== ZEAMMB73_Zm00001d011081, Cytochrome b5, Zea mays [B6T7Z2] ==

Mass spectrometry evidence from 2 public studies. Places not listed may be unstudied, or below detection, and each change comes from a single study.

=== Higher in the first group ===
leaves of popcorn maize seedlings of the osmotic-tolerant inbred line 1824-2; PEG osmotic stress vs control in tolerant line: 3.1x (n=3)
leaves of popcorn maize seedlings of the osmotic-sensitive inbred line 1877-3; PEG osmotic stress vs control in sensitive line: 2.3x (n=3)

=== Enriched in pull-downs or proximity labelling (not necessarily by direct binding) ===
streptavidin pull-downs from shoot apices of maize plants treated with biotin vs streptavidin pull-downs from shoot apices of maize non-transgenic plants treated with biotin; FEA3-TurboID pull-down vs non-transgenic pull-down: quantified only in FEA3-Turbo (n=3)